**PF3D7_1368800 (DNA repair endonuclease XPF, putative) in Plasmodium falciparum [Q8ID22]**

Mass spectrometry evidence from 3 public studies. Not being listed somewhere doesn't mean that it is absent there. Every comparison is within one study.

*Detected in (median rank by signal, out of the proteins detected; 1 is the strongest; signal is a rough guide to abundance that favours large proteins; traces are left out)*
* cultured cells (Plasmodium falciparum with Homo sapiens); #1600 of 2600 (1 study)
* gametocytes; #2600 of 4300 (1 study)
* cultured cells; #2600 of 3900 (2 studies, 2300 to 2800)